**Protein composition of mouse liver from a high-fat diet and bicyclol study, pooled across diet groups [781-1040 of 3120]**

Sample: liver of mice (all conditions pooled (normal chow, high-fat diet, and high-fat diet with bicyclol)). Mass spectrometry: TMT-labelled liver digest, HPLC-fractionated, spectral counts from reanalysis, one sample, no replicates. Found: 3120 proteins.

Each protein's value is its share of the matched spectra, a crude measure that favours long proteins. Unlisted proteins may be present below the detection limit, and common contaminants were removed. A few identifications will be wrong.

Cfh [P06909]: 0.026%; Ndufa2 [Q9CQ75]: 0.026%; Ces1e [Q64176]: 0.026%; Urad [Q283N4]: 0.026%; Eif5a [P63242]: 0.026%; Coasy [Q9DBL7]: 0.025%; Hprt1 [P00493]: 0.025%; Anp32a [O35381]: 0.025%; Gfm1 [Q8K0D5]: 0.025%; Hnrnpf [Q9Z2X1]: 0.025%; Psmd1 [Q3TXS7]: 0.025%; Capza2 [P47754]: 0.025%; Strap [Q9Z1Z2]: 0.025%; Macroh2a1 [Q9QZQ8]: 0.025%; Vapa [Q9WV55]: 0.025%; Aadac [Q99PG0]: 0.025%; Tpt1 [P63028]: 0.025%; Txnrd1 [Q9JMH6]: 0.025%; Snrpd2 [P62317]: 0.025%; Eif2a [Q8BJW6]: 0.025%; Rpl21 [O09167]: 0.025%; Timm44 [O35857]: 0.025%.
Sacm1l [Q9EP69]: 0.025%; Rbmxl1 [Q91VM5]: 0.025%; Ddb1 [Q3U1J4]: 0.025%; Hnrnpc [Q9Z204]: 0.025%; Gys2 [Q8VCB3]: 0.025%; Rps5 [P97461]: 0.025%; Galk1 [Q9R0N0]: 0.025%; Tpp2 [Q64514]: 0.025%; Hyi [Q8R1F5]: 0.025%; Gcsh [Q91WK5]: 0.025%; Slc25a22 [Q9D6M3]: 0.025%; Ndufs6 [P52503]: 0.025%; Cope [O89079]: 0.025%; Kars1 [Q99MN1]: 0.025%; Mif [P34884]: 0.024%; Hars1 [Q61035]: 0.024%; Nit1 [Q8VDK1]: 0.024%; Fggy [A2AJL3]: 0.024%; Rpl34 [Q9D1R9]: 0.024%; H1-4 [P43274]: 0.024%; Nono [Q99K48]: 0.024%; Stt3a [P46978]: 0.024%.
Rpl35a [O55142]: 0.024%; Tpr [F6ZDS4]: 0.024%; Apeh [Q8R146]: 0.024%; Eif3l [Q8QZY1]: 0.024%; Fdxr [Q61578]: 0.024%; Nudc [O35685]: 0.024%; Gckr [Q91X44]: 0.024%; Srpra [Q9DBG7]: 0.024%; Dhx9 [O70133]: 0.024%; Ywhab [Q9CQV8]: 0.024%; Hdhd3 [Q9CYW4]: 0.024%; Myo18a [Q9JMH9]: 0.024%; Slco1a1 [Q9QXZ6]: 0.024%; Prdx4 [O08807]: 0.024%; Rpl18 [P35980]: 0.024%; Ugt3a2 [Q8JZZ0]: 0.024%; Eif3h [Q91WK2]: 0.024%; Erap1 [Q9EQH2]: 0.024%; Tnks1bp1 [P58871]: 0.024%; Rps17 [P63276]: 0.024%; Rab1a [P62821]: 0.024%; Ppt1 [O88531]: 0.024%.
Gck [P52792]: 0.024%; Nop56 [Q9D6Z1]: 0.024%; Kng1 [O08677]: 0.024%; Psmd6 [Q99JI4]: 0.024%; B2m [P01887]: 0.024%; Prep [Q9QUR6]: 0.024%; Gss [P51855]: 0.024%; Psmc4 [P54775]: 0.024%; Nsf [P46460]: 0.023%; Eif2s3x [Q9Z0N1]: 0.023%; Atp5mg [Q9CPQ8]: 0.023%; Ppa2 [Q91VM9]: 0.023%; Srprb [P47758]: 0.023%; Sars1 [P26638]: 0.023%; Gstt3 [Q99L20]: 0.023%; Tmed10 [Q9D1D4]: 0.023%; Ca5a [P23589]: 0.023%; Pter [Q60866]: 0.023%; Mbl2 [P41317]: 0.023%; Rmdn2 [Q8BSE0]: 0.023%; Upf1 [Q9EPU0]: 0.023%; Rpl22 [P67984]: 0.023%.
Rps27 [Q6ZWU9]: 0.023%; Ndufa8 [Q9DCJ5]: 0.023%; Tpmt [O55060]: 0.023%; Stoml2 [Q99JB2]: 0.023%; Asgr1 [P34927]: 0.023%; Cbs [Q91WT9]: 0.022%; Acp1 [Q9D358]: 0.022%; Acy3 [Q91XE4]: 0.022%; Selenbp1 [P17563]: 0.022%; Fdps [Q920E5]: 0.022%; Nop58 [Q6DFW4]: 0.022%; Srp68 [Q8BMA6]: 0.022%; Selenoo [Q9DBC0]: 0.022%; Ndufa12 [Q7TMF3]: 0.022%; Mlycd [Q99J39]: 0.022%; Eppk1 [Q8R0W0]: 0.022%; Cyp7b1 [Q60991]: 0.022%; Slc25a10 [Q9QZD8]: 0.022%; Mrc1 [Q61830]: 0.022%; Dglucy [Q8BH86]: 0.022%; Tdo2 [P48776]: 0.022%; Tjp1 [P39447]: 0.022%.
Ddc [O88533]: 0.022%; Pigr [O70570]: 0.022%; Sephs2 [P97364]: 0.022%; Yars1 [Q91WQ3]: 0.022%; Faah [O08914]: 0.022%; Aldh16a1 [Q571I9]: 0.022%; Idh3a [Q9D6R2]: 0.022%; Vps35 [Q9EQH3]: 0.022%; Hspg2 [Q05793]: 0.022%; Set [Q9EQU5]: 0.021%; Cycs [P62897]: 0.021%; Rab2a [P53994]: 0.021%; Fabp4 [P04117]: 0.021%; Psmd13 [Q9WVJ2]: 0.021%; Rmdn1 [Q9DCV4]: 0.021%; Cyp2c37 [P56654]: 0.021%; Timm8a1 [Q9WVA2]: 0.021%; Numa1 [E9Q7G0]: 0.021%; Enpep [P16406]: 0.021%; Hint2 [Q9D0S9]: 0.021%; Dnaja1 [P63037]: 0.021%; Rps7 [P62082]: 0.021%.
Scly [Q9JLI6]: 0.021%; Rad23b [P54728]: 0.021%; Ahsg [P29699]: 0.021%; Ndufb9 [Q9CQJ8]: 0.021%; Napa [Q9DB05]: 0.021%; Mogs [Q80UM7]: 0.021%; H6pd [Q8CFX1]: 0.021%; FAM120A [Q6A0A9]: 0.021%; Ndufs8 [Q8K3J1]: 0.021%; Itgb1 [P09055]: 0.021%; Rab18 [P35293]: 0.021%; Slc25a1 [Q8JZU2]: 0.02%; RTRAF [Q9CQE8]: 0.02%; Ca1 [P13634]: 0.02%; Vps26a [P40336]: 0.02%; Gmps [Q3THK7]: 0.02%; Ap2m1 [P84091]: 0.02%; Mtpn [P62774]: 0.02%; Ddx39b [Q9Z1N5]: 0.02%; Adhfe1 [Q8R0N6]: 0.02%; Prodh2 [Q8VCZ9]: 0.02%; Bpnt1 [Q9Z0S1]: 0.02%.
Rhoa [Q9QUI0]: 0.02%; Cdv3 [Q4VAA2]: 0.02%; Cox6c [Q9CPQ1]: 0.02%; Prxl2a [Q9CYH2]: 0.02%; Hnrnpd [Q60668]: 0.02%; Cttn [Q60598]: 0.02%; Rbm25 [B2RY56]: 0.02%; Kpnb1 [P70168]: 0.02%; Gsn [P13020]: 0.02%; Retsat [Q64FW2]: 0.02%; Eif3d [O70194]: 0.02%; Kif5b [Q61768]: 0.02%; Ndufa9 [Q9DC69]: 0.02%; Gpd1l [Q3ULJ0]: 0.019%; Cox7a2 [P48771]: 0.019%; Rac1 [P63001]: 0.019%; Gsta4 [P24472]: 0.019%; Cdc37 [Q61081]: 0.019%; Fkbp8 [O35465]: 0.019%; Pdap1 [Q3UHX2]: 0.019%; Psmb6 [Q60692]: 0.019%; Ambp [Q07456]: 0.019%.
Cdk5rap3 [Q99LM2]: 0.019%; Septin7 [O55131]: 0.019%; Crip2 [Q9DCT8]: 0.019%; Aldh1a7 [O35945]: 0.019%; Stbd1 [Q8C7E7]: 0.019%; Scrn2 [Q8VCA8]: 0.019%; Myh10 [Q61879]: 0.019%; Ctsh [P49935]: 0.019%; Ahcyl2 [Q68FL4]: 0.019%; Tmem205 [Q91XE8]: 0.019%; Isoc2a [P85094]: 0.019%; Pitpnb [P53811]: 0.019%; Rap1a [P62835]: 0.019%; Vdac3 [Q60931]: 0.019%; Cenpv [Q9CXS4]: 0.019%; Psmd9 [Q9CR00]: 0.019%; Dnaja3 [Q99M87]: 0.019%; Tardbp [Q921F2]: 0.019%; Mlec [Q6ZQI3]: 0.019%; Sfpq [Q8VIJ6]: 0.019%; Abce1 [P61222]: 0.019%; Epb41 [P48193]: 0.019%.
Ranbp2 [Q9ERU9]: 0.019%; Dpysl2 [O08553]: 0.019%; Gart [Q64737]: 0.019%; Sorbs1 [Q62417]: 0.019%; Psmd12 [Q9D8W5]: 0.019%; Eif2s2 [Q99L45]: 0.019%; Dhfr [P00375]: 0.019%; Mocs1 [Q5RKZ7]: 0.019%; G3bp1 [P97855]: 0.019%; Rps23 [P62267]: 0.019%; Rpl15 [Q9CZM2]: 0.019%; Skp1 [Q9WTX5]: 0.019%; Ca2 [P00920]: 0.019%; Ola1 [Q9CZ30]: 0.019%; Ndufc2 [Q9CQ54]: 0.019%; Ranbp1 [P34022]: 0.019%; Sf3b1 [Q99NB9]: 0.019%; Uqcrh [P99028]: 0.019%; Efhd2 [Q9D8Y0]: 0.018%; Hnrnpm [Q9D0E1]: 0.018%; Ptges3 [Q9R0Q7]: 0.018%; Clu [Q06890]: 0.018%.
Srsf3 [P84104]: 0.018%; Jup [Q02257]: 0.018%; Gpx4 [O70325]: 0.018%; Csde1 [Q91W50]: 0.018%; Ndufb4 [Q9CQC7]: 0.018%; Usp14 [Q9JMA1]: 0.018%; Sptb [P15508]: 0.018%; Pgls [Q9CQ60]: 0.018%; Abcf1 [Q6P542]: 0.018%; Qars1 [Q8BML9]: 0.018%; Eif5b [Q05D44]: 0.018%; Usp5 [P56399]: 0.018%; Ddx1 [Q91VR5]: 0.018%; Eno3 [P21550]: 0.018%; Plxnb2 [B2RXS4]: 0.018%; Rpl26 [P61255]: 0.018%; Mydgf [Q9CPT4]: 0.018%; Vps29 [Q9QZ88]: 0.018%; Man2a1 [P27046]: 0.018%; Lrpap1 [P55302]: 0.018%; Matr3 [Q8K310]: 0.018%; Cbr4 [Q91VT4]: 0.018%.
Slc16a1 [P53986]: 0.018%; Mtx1 [P47802]: 0.018%; Ube2n [P61089]: 0.017%; Psmb5 [O55234]: 0.017%; Dnaja2 [Q9QYJ0]: 0.017%; Anxa11 [P97384]: 0.017%; Gaa [P70699]: 0.017%; Iars2 [Q8BIJ6]: 0.017%; Eif5 [P59325]: 0.017%; Dbnl [Q62418]: 0.017%; Pbld1 [Q9DCG6]: 0.017%; Echdc2 [Q3TLP5]: 0.017%; Uqcrq [Q9CQ69]: 0.017%; Gnpnat1 [Q9JK38]: 0.017%; Sec16a [E9QAT4]: 0.017%; Cltb [Q6IRU5]: 0.017%; Thrap3 [Q569Z6]: 0.017%; Asph [Q8BSY0]: 0.017%.